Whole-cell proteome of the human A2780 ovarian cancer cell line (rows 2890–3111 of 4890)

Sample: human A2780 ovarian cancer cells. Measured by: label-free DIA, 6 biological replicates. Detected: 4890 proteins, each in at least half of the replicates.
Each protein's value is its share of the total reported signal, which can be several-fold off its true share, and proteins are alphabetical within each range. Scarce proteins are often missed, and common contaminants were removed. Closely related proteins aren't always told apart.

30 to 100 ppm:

| gene | description |
| --- | --- |
| AARS2 | Alanine--tRNA ligase, mitochondrial |
| ABCF3 | ATP-binding cassette sub-family F member 3 |
| ABHD10 | Palmitoyl-protein thioesterase ABHD10, mitochondrial |
| ABHD12 | Lysophosphatidylserine lipase ABHD12 |
| ABLIM1 | Actin-binding LIM protein 1 |
| AKAP10 | A-kinase anchor protein 10, mitochondrial |
| AKT1 | RAC-alpha serine/threonine-protein kinase |
| ALDH5A1 | Succinate-semialdehyde dehydrogenase, mitochondrial |
| ALDH6A1 | Methylmalonate-semialdehyde/malonate-semialdehyde dehydrogenase [acylating], mitochondrial |
| APOBEC3B | DNA dC->dU-editing enzyme APOBEC-3B |
| ARGLU1 | Arginine and glutamate-rich protein 1 |
| ARL6IP1 | ADP-ribosylation factor-like protein 6-interacting protein 1 |
| ARL6IP4 | ADP-ribosylation factor-like protein 6-interacting protein 4 |
| ARMC1 | Armadillo repeat-containing protein 1 |
| ARPIN | Arpin |
| ATF2 | Cyclic AMP-dependent transcription factor ATF-2 |
| ATP5PF | ATP synthase peripheral stalk subunit F6, mitochondrial |
| AVL9 | Late secretory pathway protein AVL9 homolog |
| BCAM | Basal cell adhesion molecule |
| BCAS2 | Pre-mRNA-splicing factor SPF27 |
| BCS1L | Mitochondrial chaperone BCS1 |
| BDH2 | Dehydrogenase/reductase SDR family member 6 |
| BICD2 | Protein bicaudal D homolog 2 |
| BUD23 | 18S rRNA (guanine-N(7))-methyltransferase |
| CAB39 | Calcium-binding protein 39 |
| CAND2 | Cullin-associated NEDD8-dissociated protein 2 |
| CD276 | CD276 antigen |
| CD2AP | CD2-associated protein |
| CDC16 | Cell division cycle protein 16 homolog |
| CDC40 | Pre-mRNA-processing factor 17 |
| CDK5 | Cyclin-dependent kinase 5 |
| CDKN2AIPNL | CDKN2AIP N-terminal-like protein |
| CHCHD4 | Mitochondrial intermembrane space import and assembly protein 40 |
| CHMP3 | Charged multivesicular body protein 3 |
| CHP1 | Calcineurin B homologous protein 1 |
| CLIC5 | Chloride intracellular channel protein 5 |
| CLN6 | Ceroid-lipofuscinosis neuronal protein 6 |
| CNN1 | Calponin-1 |
| CNNM4 | Metal transporter CNNM4 |
| CNOT3 | CCR4-NOT transcription complex subunit 3 |
| COPS7A | COP9 signalosome complex subunit 7a |
| COQ8B | Atypical kinase COQ8B, mitochondrial |
| CORO7 | Coronin-7 |
| COX15 | Heme A synthase COX15 |
| COX6C | Cytochrome c oxidase subunit 6C |
| CPSF4 | Cleavage and polyadenylation specificity factor subunit 4 |
| CTDP1 | RNA polymerase II subunit A C-terminal domain phosphatase |
| DCUN1D1 | DCN1-like protein 1 |
| DDX10 | Probable ATP-dependent RNA helicase DDX10 |
| DHODH | Dihydroorotate dehydrogenase (quinone), mitochondrial |
| DHX33 | ATP-dependent RNA helicase DHX33 |
| DHX37 | Probable ATP-dependent RNA helicase DHX37 |
| DMAP1 | DNA methyltransferase 1-associated protein 1 |
| DNAJB4 | DnaJ homolog subfamily B member 4 |
| DNAJB6 | DnaJ homolog subfamily B member 6 |
| DNAJC13 | DnaJ homolog subfamily C member 13 |
| DYNLT1 | Dynein light chain Tctex-type 1 |
| ELP2 | Elongator complex protein 2 |
| ENDOG | Endonuclease G, mitochondrial |
| ERGIC3 | Endoplasmic reticulum-Golgi intermediate compartment protein 3 |
| ERMP1 | Endoplasmic reticulum metallopeptidase 1 |
| ETFDH | Electron transfer flavoprotein-ubiquinone oxidoreductase, mitochondrial |
| EXOC4 | Exocyst complex component 4 |
| EXOSC7 | Exosome complex component RRP42 |
| FAHD1 | Oxaloacetate tautomerase FAHD1, mitochondrial |
| FANCI | Fanconi anemia group I protein |
| FIS1 | Mitochondrial fission 1 protein |
| FLYWCH2 | FLYWCH family member 2 |
| FOCAD | Focadhesin |
| FOXK2 | Forkhead box protein K2 |
| GAK | Cyclin-G-associated kinase |
| GBF1 | Golgi-specific brefeldin A-resistance guanine nucleotide exchange factor 1 |
| GMPR2 | GMP reductase 2 |
| GOLGA5 | Golgin subfamily A member 5 |
| GPN1 | GPN-loop GTPase 1 |
| HCCS | Holocytochrome c-type synthase |
| HDAC2 | Histone deacetylase 2 |
| ILK | Scaffold protein ILK |
| IMP4 | U3 small nucleolar ribonucleoprotein protein IMP4 |
| INTS12 | Integrator complex subunit 12 |
| IPO11 | Importin-11 |
| ITCH | E3 ubiquitin-protein ligase Itchy homolog |
| ITPK1 | Inositol-tetrakisphosphate 1-kinase |
| KCT2 | Keratinocyte-associated transmembrane protein 2 |
| KDM3B | Lysine-specific demethylase 3B |
| KIF4A | Chromosome-associated kinesin KIF4A |
| LLGL1 | Lethal(2) giant larvae protein homolog 1 |
| LRPAP1 | Alpha-2-macroglobulin receptor-associated protein |
| LSR | Lipolysis-stimulated lipoprotein receptor |
| MAN1B1 | Endoplasmic reticulum mannosyl-oligosaccharide 1,2-alpha-mannosidase |
| MAP1S | Microtubule-associated protein 1S |
| MAP2 | Microtubule-associated protein 2 |
| MAPRE3 | Microtubule-associated protein RP/EB family member 3 |
| MBD2 | Methyl-CpG-binding domain protein 2 |
| MBOAT7 | Membrane-bound acylglycerophosphatidylinositol O-acyltransferase MBOAT7 |
| MCAT | Malonyl-CoA-acyl carrier protein transacylase, mitochondrial |
| MDC1 | Mediator of DNA damage checkpoint protein 1 |
| MDP1 | Magnesium-dependent phosphatase 1 |
| MED17 | Mediator of RNA polymerase II transcription subunit 17 |
| MEIS1 | Homeobox protein Meis1 |
| MEOX2 | Homeobox protein MOX-2 |
| METAP1 | Methionine aminopeptidase 1 |
| MGST2 | Microsomal glutathione S-transferase 2 |
| MIA3 | Transport and Golgi organization protein 1 homolog |
| MIER1 | Mesoderm induction early response protein 1 |
| MLLT1 | Protein ENL |
| MME | Neprilysin |
| MRPL40 | Large ribosomal subunit protein mL40 |
| MRPS15 | Small ribosomal subunit protein uS15m |
| MRPS30 | Large ribosomal subunit protein mL65 |
| MSTO1 | Protein misato homolog 1 |
| MT-ND5 | NADH-ubiquinone oxidoreductase chain 5 |
| MTX2 | Metaxin-2 |
| NAALAD2 | N-acetylated-alpha-linked acidic dipeptidase 2 |
| NDRG2 | Protein NDRG2 |
| NDUFA6 | NADH dehydrogenase [ubiquinone] 1 alpha subcomplex subunit 6 |
| NIBAN2 | Protein Niban 2 |
| NOA1 | Nitric oxide-associated protein 1 |
| NOC3L | Nucleolar complex protein 3 homolog |
| NSUN4 | 5-cytosine rRNA methyltransferase NSUN4 |
| NT5C | 5'(3')-deoxyribonucleotidase, cytosolic type |
| NUB1 | NEDD8 ultimate buster 1 |
| OSBPL3 | Oxysterol-binding protein-related protein 3 |
| OTULIN | Ubiquitin thioesterase otulin |
| OVCA2 | Esterase OVCA2 |
| PALD1 | Paladin |
| PALS1 | Protein PALS1 |
| PEX19 | Peroxisomal biogenesis factor 19 |
| PHC2 | Polyhomeotic-like protein 2 |
| PIK3R4 | Phosphoinositide 3-kinase regulatory subunit 4 |
| PITHD1 | PITH domain-containing protein 1 |
| PKN1 | Serine/threonine-protein kinase N1 |
| PLS1 | Plastin-1 |
| POLA2 | DNA polymerase alpha subunit B |
| POLR1F | DNA-directed RNA polymerase I subunit RPA43 |
| POLR1G | DNA-directed RNA polymerase I subunit RPA34 |
| POLR3A | DNA-directed RNA polymerase III subunit RPC1 |
| POLR3F | DNA-directed RNA polymerase III subunit RPC6 |
| PPFIBP1 | Liprin-beta-1 |
| PPL | Periplakin |
| PPOX | Protoporphyrinogen oxidase |
| PRXL2A | Peroxiredoxin-like 2A |
| PSAP | Prosaposin |
| PSMB10 | Proteasome subunit beta type-10 |
| PTBP3 | Polypyrimidine tract-binding protein 3 |
| PTPN2 | Tyrosine-protein phosphatase non-receptor type 2 |
| PVR | Poliovirus receptor |
| RAB1B | Ras-related protein Rab-1B |
| RABGGTB | Geranylgeranyl transferase type-2 subunit beta |
| RAD18 | E3 ubiquitin-protein ligase RAD18 |
| RANBP9 | Ran-binding protein 9 |
| RBBP6 | E3 ubiquitin-protein ligase RBBP6 |
| RBL1 | Retinoblastoma-like protein 1 |
| RBM15 | RNA-binding protein 15 |
| RBM22 | Pre-mRNA-splicing factor RBM22 |
| RBPMS | RNA-binding protein with multiple splicing |
| RBPMS2 | RNA-binding protein with multiple splicing 2 |
| RCC1L | RCC1-like G exchanging factor-like protein |
| RHOT2 | Mitochondrial Rho GTPase 2 |
| RMDN1 | Regulator of microtubule dynamics protein 1 |
| RNF31 | E3 ubiquitin-protein ligase RNF31 |
| RNF40 | E3 ubiquitin-protein ligase BRE1B |
| RPF2 | Ribosome production factor 2 homolog |
| RPS6KA1 | Ribosomal protein S6 kinase alpha-1 |
| RRAGC | Ras-related GTP-binding protein C |
| RRAS | Ras-related protein R-Ras |
| RUFY1 | RUN and FYVE domain-containing protein 1 |
| SACS | Sacsin |
| SAR1B | Small COPII coat GTPase SAR1B |
| SCAF4 | SR-related and CTD-associated factor 4 |
| SCFD1 | Sec1 family domain-containing protein 1 |
| SEC24D | Protein transport protein Sec24D |
| SEPTIN6 | Septin-6 |
| SF3B5 | Splicing factor 3B subunit 5 |
| SH3BGR | SH3 domain-binding glutamic acid-rich protein |
| SH3GLB2 | Endophilin-B2 |
| SKIC2 | Superkiller complex protein 2 |
| SLC16A1 | Monocarboxylate transporter 1 |
| SLC29A1 | Equilibrative nucleoside transporter 1 |
| SMARCD1 | SWI/SNF-related matrix-associated actin-dependent regulator of chromatin subfamily D member 1 |
| SNX6 | Sorting nexin-6 |
| SPG21 | Maspardin |
| SRA1 | Steroid receptor RNA activator 1 |
| STAM | Signal transducing adapter molecule 1 |
| STAT6 | Signal transducer and activator of transcription 6 |
| STX7 | Syntaxin-7 |
| SUGP1 | SURP and G-patch domain-containing protein 1 |
| SWAP70 | Switch-associated protein 70 |
| TARBP2 | RISC-loading complex subunit TARBP2 |
| TBC1D23 | TBC1 domain family member 23 |
| TBC1D9B | TBC1 domain family member 9B |
| TCF12 | Transcription factor 12 |
| TFB1M | Dimethyladenosine transferase 1, mitochondrial |
| THUMPD1 | THUMP domain-containing protein 1 |
| THYN1 | Thymocyte nuclear protein 1 |
| TIMELESS | Protein timeless homolog |
| TMUB1 | Transmembrane and ubiquitin-like domain-containing protein 1 |
| TMX4 | Thioredoxin-related transmembrane protein 4 |
| TOE1 | Target of EGR1 protein 1 |
| TP53BP2 | Apoptosis-stimulating of p53 protein 2 |
| TPMT | Thiopurine S-methyltransferase |
| TPP1 | Tripeptidyl-peptidase 1 |
| TRIP11 | Thyroid receptor-interacting protein 11 |
| TRIP4 | Activating signal cointegrator 1 |
| TRIP6 | Thyroid receptor-interacting protein 6 |
| TRMT2A | tRNA (uracil-5-)-methyltransferase homolog A |
| TRRAP | Transformation/transcription domain-associated protein |
| TTI1 | TELO2-interacting protein 1 homolog |
| UAP1L1 | UDP-N-acetylhexosamine pyrophosphorylase-like protein 1 |
| UBE2H | Ubiquitin-conjugating enzyme E2 H |
| UBE3C | Ubiquitin-protein ligase E3C |
| UBE4A | Ubiquitin conjugation factor E4 A |
| UBR5 | E3 ubiquitin-protein ligase UBR5 |
| USP15 | Ubiquitin carboxyl-terminal hydrolase 15 |
| VCAN | Versican core protein |
| VPS36 | Vacuolar protein-sorting-associated protein 36 |
| WDFY1 | WD repeat and FYVE domain-containing protein 1 |
| WIPF2 | WAS/WASL-interacting protein family member 2 |
| XXYLT1 | Xyloside xylosyltransferase 1 |
| YBX2 | Y-box-binding protein 2 |
| ZNF280C | Zinc finger protein 280C |
| ZW10 | Centromere/kinetochore protein zw10 homolog |